Rhodotorula toruloides RHTO_06780 Elongation factor 3 [M7X097]

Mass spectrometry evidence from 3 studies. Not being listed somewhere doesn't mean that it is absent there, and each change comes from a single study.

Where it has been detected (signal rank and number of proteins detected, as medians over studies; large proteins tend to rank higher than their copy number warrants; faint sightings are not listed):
cultured cells	#960 of 2800 (3 studies, 360 to 1000)

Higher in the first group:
adapted strain with 20 mmol/L H2O2 (171 h) vs parental strain without H2O2 (168 h), both in late stationary phase — Rhodotorula toruloides cells grown on xylose in batch bioreactors — 2.2× (n=3)

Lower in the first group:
120 h stationary phase vs 48 h exponential phase — Rhodotorula toruloides cells grown on xylose in batch bioreactors — 2.4× (n=3)
168 h late stationary phase vs 48 h exponential phase — Rhodotorula toruloides cells grown on xylose in batch bioreactors — 3× (n=3)